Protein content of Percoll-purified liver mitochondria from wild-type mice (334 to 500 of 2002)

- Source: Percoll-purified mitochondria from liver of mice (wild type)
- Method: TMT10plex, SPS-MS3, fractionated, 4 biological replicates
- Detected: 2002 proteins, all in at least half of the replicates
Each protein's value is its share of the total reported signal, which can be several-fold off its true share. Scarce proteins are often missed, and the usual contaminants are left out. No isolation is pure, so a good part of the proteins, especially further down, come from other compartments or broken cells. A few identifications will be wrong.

- Msn (Moesin)	0.062%, annotated in: cell membrane and cytoplasm
- Plec (Plectin)	0.062%, annotated in: cytoplasm and cytoskeleton
- Kng1 (Kininogen-1)	0.062%, annotated in: secreted and extracellular space
- Man2b1 (Lysosomal alpha-mannosidase)	0.061%, annotated in: lysosome
- Mrpl40 (Large ribosomal subunit protein mL40)	0.06%, annotated in: mitochondrion
- Dnajc11 (DnaJ homolog subfamily C member 11)	0.06%, annotated in: mitochondrion
- Flna (Filamin-A)	0.06%, annotated in: cytoplasm and cell cortex
- Nme2 (Nucleoside diphosphate kinase B)	0.06%, annotated in: cytoplasm and cell projection
- Clec4f (C-type lectin domain family 4 member F)	0.06%, annotated in: membrane
- Idh1 (Isocitrate dehydrogenase [NADP] cytoplasmic)	0.06%, annotated in: cytoplasm and cytosol
- Pdlim5 (PDZ and LIM domain protein 5)	0.06%, annotated in: postsynaptic density and presynapse
- Cyb5a (Cytochrome b5)	0.059%, annotated in: endoplasmic reticulum and microsome membrane
- Ppa2 (Inorganic pyrophosphatase 2, mitochondrial)	0.059%, annotated in: mitochondrion
- Acsm1 (Acyl-coenzyme A synthetase ACSM1, mitochondrial)	0.059%, annotated in: mitochondrion
- Ociad1 (OCIA domain-containing protein 1)	0.059%, annotated in: endosome
- Cst3 (Cystatin-C)	0.058%, annotated in: secreted
- Mrpl53 (Large ribosomal subunit protein mL53)	0.058%, annotated in: mitochondrion
- Hsd17b8 ((3R)-3-hydroxyacyl-CoA dehydrogenase)	0.058%, annotated in: mitochondrion
- Rps10 (Small ribosomal subunit protein eS10)	0.058%, annotated in: cytoplasm and nucleus
- Maob (Amine oxidase [flavin-containing] B)	0.058%, annotated in: mitochondrion
- Mpst (3-mercaptopyruvate sulfurtransferase)	0.058%, annotated in: cytoplasm and mitochondrion
- Trap1 (Heat shock protein 75 kDa, mitochondrial)	0.058%, annotated in: mitochondrion
- Lias (Lipoyl synthase, mitochondrial)	0.058%, annotated in: mitochondrion
- Fahd2a (Oxaloacetate tautomerase Fahd2a, mitochondrial)	0.058%, annotated in: mitochondrion
- Myh6/Myh7 (Myosin-6)	0.057%, annotated in: cytoplasm and myofibril
- Stim1 (Stromal interaction molecule 1)	0.057%, annotated in: cell membrane and endoplasmic reticulum
- Atox1 (Copper transport protein ATOX1)	0.057%
- Aldob (Fructose-bisphosphate aldolase B)	0.057%, annotated in: cytoplasm and cytosol
- Cers2 (Ceramide synthase 2)	0.057%, annotated in: endoplasmic reticulum
- Apob (Apolipoprotein B-100)	0.057%, annotated in: cytoplasm and secreted
- Serpinh1 (Serpin H1)	0.057%, annotated in: endoplasmic reticulum
- Lman1 (Protein ERGIC-53)	0.056%, annotated in: endoplasmic reticulum and Golgi
- L2hgdh (L-2-hydroxyglutarate dehydrogenase, mitochondrial)	0.056%, annotated in: mitochondrion
- Mrpl12 (Large ribosomal subunit protein bL12m)	0.056%, annotated in: mitochondrion
- Pnpla8 (Calcium-independent phospholipase A2-gamma)	0.056%, annotated in: endoplasmic reticulum and mitochondrion
- Mavs (Mitochondrial antiviral-signaling protein)	0.056%, annotated in: mitochondrion and peroxisome
- Decr2 (Peroxisomal 2,4-dienoyl-CoA reductase [(3E)-enoyl-CoA-producing])	0.056%, annotated in: peroxisome
- Arg1 (Arginase-1)	0.055%, annotated in: cytoplasm and cytoplasmic granule
- Hba (Hemoglobin subunit alpha)	0.055%
- Acsl1 (Long-chain-fatty-acid--CoA ligase 1)	0.055%, annotated in: mitochondrion and peroxisome
- Atp5if1 (ATPase inhibitor, mitochondrial)	0.055%, annotated in: mitochondrion
- Cct4 (T-complex protein 1 subunit delta)	0.055%, annotated in: cytoplasm and melanosome
- Mrps26 (Small ribosomal subunit protein mS26)	0.055%, annotated in: mitochondrion
- Dlat (Dihydrolipoyllysine-residue acetyltransferase component of pyruvate dehydrogenase complex, mitochondrial)	0.055%, annotated in: mitochondrion
- Mrpl15 (Large ribosomal subunit protein uL15m)	0.054%, annotated in: mitochondrion
- Uox (Uricase)	0.054%, annotated in: peroxisome and mitochondrion
- Mrpl34 (Large ribosomal subunit protein bL34m)	0.054%, annotated in: mitochondrion
- Rpl27 (Large ribosomal subunit protein eL27)	0.054%, annotated in: cytoplasm and cytosol
- Calr (Calreticulin)	0.054%, annotated in: endoplasmic reticulum and cytoplasm
- Ndufa6 (NADH dehydrogenase [ubiquinone] 1 alpha subcomplex subunit 6)	0.054%, annotated in: mitochondrion
- Pipox (Peroxisomal sarcosine oxidase)	0.054%, annotated in: peroxisome
- Rpl3 (Large ribosomal subunit protein uL3)	0.054%, annotated in: nucleus and nucleolus
- Eno1 (Alpha-enolase)	0.053%, annotated in: cytoplasm and cell membrane
- Mrrf (Ribosome-recycling factor, mitochondrial)	0.053%, annotated in: mitochondrion
- Mrpl17 (Large ribosomal subunit protein bL17m)	0.053%, annotated in: mitochondrion
- Ngrn (Neugrin)	0.053%, annotated in: nucleus and secreted
- Ndufv1 (NADH dehydrogenase [ubiquinone] flavoprotein 1, mitochondrial)	0.053%, annotated in: mitochondrion
- Cttn (Src substrate cortactin)	0.053%, annotated in: cytoplasm and cytoskeleton
- Acsm5 (Acyl-coenzyme A synthetase ACSM5, mitochondrial)	0.053%, annotated in: mitochondrion
- Letm1 (Mitochondrial proton/calcium exchanger protein)	0.052%, annotated in: mitochondrion
- Atad1 (Outer mitochondrial transmembrane helix translocase)	0.051%, annotated in: mitochondrion and peroxisome
- Sptbn1 (Spectrin beta chain, non-erythrocytic 1)	0.051%, annotated in: cytoplasm and cytoskeleton
- Dnajc3 (DnaJ homolog subfamily C member 3)	0.051%, annotated in: endoplasmic reticulum
- Uqcr10 (Cytochrome b-c1 complex subunit 9)	0.051%, annotated in: mitochondrion
- Ahsg (Alpha-2-HS-glycoprotein)	0.051%, annotated in: secreted
- Mrpl51 (Large ribosomal subunit protein mL51)	0.05%, annotated in: mitochondrion
- Pex14 (Peroxisomal membrane protein PEX14)	0.05%, annotated in: peroxisome
- Ephx2 (Bifunctional epoxide hydrolase 2)	0.05%, annotated in: cytoplasm and peroxisome
- Cpt2 (Carnitine O-palmitoyltransferase 2, mitochondrial)	0.05%, annotated in: mitochondrion
- Mrpl9 (Large ribosomal subunit protein bL9m)	0.049%, annotated in: mitochondrion
- Lima1 (LIM domain and actin-binding protein 1)	0.049%, annotated in: cytoplasm and cell junction
- Pcmt1 (Protein-L-isoaspartate(D-aspartate) O-methyltransferase)	0.048%, annotated in: cytoplasm and cytosol
- Rpl14 (Large ribosomal subunit protein eL14)	0.048%, annotated in: cytoplasm
- Cd2ap (CD2-associated protein)	0.048%, annotated in: cytoplasm and cytoskeleton
- Prodh2 (Hydroxyproline dehydrogenase)	0.048%
- Fahd1 (Oxaloacetate tautomerase FAHD1, mitochondrial)	0.048%, annotated in: mitochondrion and cytoplasm
- Rpl5 (Large ribosomal subunit protein uL18)	0.048%, annotated in: cytoplasm and nucleus
- Rps6 (Small ribosomal subunit protein eS6)	0.048%, annotated in: cytoplasm and nucleus
- Dnajc19 (Mitochondrial import inner membrane translocase subunit TIM14)	0.048%, annotated in: mitochondrion
- Ctnnd1 (Catenin delta-1)	0.048%, annotated in: cell junction and adherens junction
- Mrps11 (Small ribosomal subunit protein uS11m)	0.048%, annotated in: mitochondrion
- Cnpy3 (Protein canopy homolog 3)	0.047%, annotated in: endoplasmic reticulum
- Calu (Calumenin)	0.047%, annotated in: endoplasmic reticulum and Golgi
- Hsd17b10 (3-hydroxyacyl-CoA dehydrogenase type-2)	0.047%, annotated in: mitochondrion
- Rpl37 (Large ribosomal subunit protein eL37)	0.047%, annotated in: cytoplasm
- Cbr1 (Carbonyl reductase [NADPH] 1)	0.047%, annotated in: cytoplasm
- Cyp2a12 (Cytochrome P450 2A12)	0.047%, annotated in: endoplasmic reticulum and microsome membrane
- Golga3 (Golgin subfamily A member 3)	0.046%, annotated in: cytoplasm and Golgi
- Alas1 (5-aminolevulinate synthase, non-specific, mitochondrial)	0.046%, annotated in: mitochondrion
- Pdia6 (Protein disulfide-isomerase A6)	0.046%, annotated in: endoplasmic reticulum and cell membrane
- Ttc36 (Tetratricopeptide repeat protein 36)	0.046%
- Cox7a2 (Cytochrome c oxidase subunit 7A2, mitochondrial)	0.046%, annotated in: mitochondrion
- Mrpl27 (Large ribosomal subunit protein bL27m)	0.046%, annotated in: mitochondrion
- Atp5mk (ATP synthase F(0) complex subunit k, mitochondrial)	0.045%, annotated in: mitochondrion
- Gm20425	0.045%
- Lmnb1 (Lamin-B1)	0.045%, annotated in: nucleus
- Vcp (Transitional endoplasmic reticulum ATPase)	0.045%, annotated in: cytoplasm and cytosol
- Ndufv2 (NADH dehydrogenase [ubiquinone] flavoprotein 2, mitochondrial)	0.044%, annotated in: mitochondrion
- Cox19 (Cytochrome c oxidase assembly protein COX19)	0.044%, annotated in: cytoplasm and cytosol
- Tpm3-rs7 (Tropomyosin 3, related sequence 7)	0.044%
- Cox7c (Cytochrome c oxidase subunit 7C, mitochondrial)	0.044%, annotated in: mitochondrion
- Taco1 (Translational activator of cytochrome c oxidase 1)	0.043%, annotated in: mitochondrion
- Mrps5 (Small ribosomal subunit protein uS5m)	0.043%, annotated in: mitochondrion
- Idh3b (Isocitrate dehydrogenase [NAD] subunit, mitochondrial)	0.043%
- Prdx5 (Peroxiredoxin-5, mitochondrial)	0.043%, annotated in: mitochondrion and cytoplasm
- Akr7a2 (Aflatoxin B1 aldehyde reductase member 2)	0.043%, annotated in: mitochondrion and Golgi
- Rps29 (Small ribosomal subunit protein uS14)	0.043%, annotated in: cytoplasm and cytosol
- Dbnl (Drebrin-like protein)	0.043%, annotated in: cytoplasm and cytoskeleton
- Pnpo (Pyridoxine-5'-phosphate oxidase)	0.043%
- Gpd1 (Glycerol-3-phosphate dehydrogenase [NAD(+)], cytoplasmic)	0.043%, annotated in: cytoplasm
- Ncbp2as2 (Ncbp2 antisense 2 (head to head))	0.043%
- Ak4 (Adenylate kinase 4, mitochondrial)	0.042%, annotated in: mitochondrion
- Pdhb (Pyruvate dehydrogenase E1 component subunit beta, mitochondrial)	0.042%, annotated in: mitochondrion
- Nlrx1 (NLR family member X1)	0.042%, annotated in: mitochondrion
- Rpl15 (Large ribosomal subunit protein eL15)	0.042%, annotated in: cytoplasm
- Ces1d (Carboxylesterase 1D)	0.042%, annotated in: endoplasmic reticulum and cytoplasm
- Aldh7a1 (Alpha-aminoadipic semialdehyde dehydrogenase)	0.042%, annotated in: cytoplasm and cytosol
- Sptbn2 (Spectrin beta chain)	0.042%
- Cyb5b (Cytochrome b5 type B)	0.042%, annotated in: mitochondrion
- Rexo2 (Oligoribonuclease, mitochondrial)	0.041%, annotated in: mitochondrion and cytoplasm
- Ndufs3 (NADH dehydrogenase [ubiquinone] iron-sulfur protein 3, mitochondrial)	0.041%, annotated in: mitochondrion
- Ndufb9 (NADH dehydrogenase [ubiquinone] 1 beta subcomplex subunit 9)	0.041%, annotated in: mitochondrion
- Golga4 (Golgin subfamily A member 4)	0.041%, annotated in: cytoplasm and Golgi
- Ccdc47 (PAT complex subunit CCDC47)	0.041%, annotated in: endoplasmic reticulum and rough endoplasmic reticulum membrane
- Fabp5 (Fatty acid-binding protein 5)	0.04%, annotated in: cytoplasm and nucleus
- Acsf3 (Malonate--CoA ligase ACSF3, mitochondrial)	0.04%, annotated in: mitochondrion
- Rpl27a (Large ribosomal subunit protein uL15)	0.04%, annotated in: cytoplasm
- Rpl13a (Large ribosomal subunit protein uL13)	0.04%, annotated in: cytoplasm
- Nadk2 (NAD kinase 2, mitochondrial)	0.04%, annotated in: mitochondrion
- Efhd2 (EF-hand domain-containing protein D2)	0.04%, annotated in: membrane raft
- Vapb (Vesicle-associated membrane protein-associated protein B)	0.04%, annotated in: endoplasmic reticulum
- Msrb2 (Methionine-R-sulfoxide reductase B2, mitochondrial)	0.039%, annotated in: mitochondrion
- Timm50 (Mitochondrial import inner membrane translocase subunit TIM50)	0.039%, annotated in: mitochondrion
- Echdc2 (Enoyl-CoA hydratase domain-containing protein 2, mitochondrial)	0.039%, annotated in: mitochondrion
- Mttp (Microsomal triglyceride transfer protein large subunit)	0.039%, annotated in: endoplasmic reticulum and Golgi
- Acsf2 (Medium-chain acyl-CoA ligase ACSF2, mitochondrial)	0.039%, annotated in: mitochondrion
- Dsp (Desmoplakin)	0.039%, annotated in: cell junction and desmosome
- Pin4 (Peptidyl-prolyl cis-trans isomerase NIMA-interacting 4)	0.039%, annotated in: nucleus and nucleolus
- Arfgap2 (ADP-ribosylation factor GTPase-activating protein 2)	0.038%, annotated in: cytoplasm and Golgi
- Adhfe1 (Hydroxyacid-oxoacid transhydrogenase, mitochondrial)	0.038%, annotated in: mitochondrion
- Ppip5k2 (Inositol hexakisphosphate and diphosphoinositol-pentakisphosphate kinase 2)	0.038%, annotated in: cytoplasm and cytosol
- Rpl10/Rpl10l (Large ribosomal subunit protein uL16)	0.038%, annotated in: cytoplasm
- Ptgr3 (Prostaglandin reductase-3)	0.037%, annotated in: peroxisome
- Timm8b (Mitochondrial import inner membrane translocase subunit Tim8 B)	0.037%, annotated in: mitochondrion
- Mtx1 (Metaxin-1)	0.037%, annotated in: mitochondrion
- Fdx2 (Ferredoxin-2, mitochondrial)	0.037%, annotated in: mitochondrion
- Lactb2 (Endoribonuclease LACTB2)	0.037%, annotated in: mitochondrion
- Lamc1 (Laminin subunit gamma-1)	0.037%, annotated in: secreted and extracellular space
- Ttr (Transthyretin)	0.037%, annotated in: secreted
- Rps27a/Uba52/Ubb/… (Ubiquitin-ribosomal protein eS31 fusion protein)	0.037%, annotated in: cytoplasm and nucleus
- Actn4 (Alpha-actinin-4)	0.037%, annotated in: nucleus and cytoplasm
- Hnrnpk (Heterogeneous nuclear ribonucleoprotein K)	0.036%, annotated in: cytoplasm and nucleus
- Fau (Ubiquitin-like FUBI-ribosomal protein eS30 fusion protein)	0.036%, annotated in: nucleus and cytoplasm
- Ndufa13 (NADH dehydrogenase [ubiquinone] 1 alpha subcomplex subunit 13)	0.036%, annotated in: mitochondrion and nucleus
- Pecr (Peroxisomal trans-2-enoyl-CoA reductase)	0.036%, annotated in: peroxisome
- Tmod3 (Tropomodulin-3)	0.036%, annotated in: cytoplasm and cytoskeleton
- Ethe1 (Persulfide dioxygenase ETHE1, mitochondrial)	0.036%, annotated in: cytoplasm and nucleus
- Alyref (THO complex subunit 4)	0.036%, annotated in: nucleus and cytoplasm
- Ndufb7 (NADH dehydrogenase [ubiquinone] 1 beta subcomplex subunit 7)	0.036%, annotated in: mitochondrion
- Tagln2 (Transgelin-2)	0.036%
- Sirt5 (NAD-dependent protein deacylase sirtuin-5, mitochondrial)	0.036%, annotated in: mitochondrion and cytoplasm
- Mrps33 (Small ribosomal subunit protein mS33)	0.035%, annotated in: mitochondrion
- Ecm1 (Extracellular matrix protein 1)	0.035%, annotated in: secreted and extracellular space
- Tstd1 (Thiosulfate sulfurtransferase (rhodanese)-like domain containing 1)	0.035%
- Fdxr (NADPH:adrenodoxin oxidoreductase, mitochondrial)	0.035%, annotated in: mitochondrion
- Cyc1 (Cytochrome c1, heme protein, mitochondrial)	0.035%, annotated in: mitochondrion
- Bola1 (BolA-like protein 1)	0.035%, annotated in: mitochondrion